## PP_0743, Conserved protein with NAD(P)-binding Rossmann-fold domain, Pseudomonas putida [Q88PV5]

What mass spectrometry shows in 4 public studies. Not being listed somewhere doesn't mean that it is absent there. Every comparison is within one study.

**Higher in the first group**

  Pseudomonas putida KT2440 wild-type strain cultures; acetate vs glucose as carbon source: 4.1-fold (n=3)
  Pseudomonas putida KT2440 wild-type cells carrying plasmid pTE518; 0.5 g/L isoprenol vs glucose: 2.2-fold (n=2)
  Pseudomonas putida KT2440 wild-type cells carrying plasmid pTE518; 1 g/L isoprenol vs glucose: 2.6-fold (n=2)
  Pseudomonas putida KT2440 wild-type cells carrying plasmid pTE518; 2 g/L isoprenol vs glucose: 2.9-fold (n=2)
  Pseudomonas putida KT2440 engineered strain 2595; 24 h vs 8 h in deepwell plates: 2.6-fold (n=3); this study has 2 more such comparisons

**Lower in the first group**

  engineered Pseudomonas putida KT2440 strain 2162 cells; gacA deletion vs parent strain: 1.8-fold (n=4)
  genome-reduced Pseudomonas putida KT2440 SEM1.4 cells grown on acetate minimal medium; acetate-evolved clone vs parental strain, both grown in 100 mM acetate: 1.9-fold (n=4)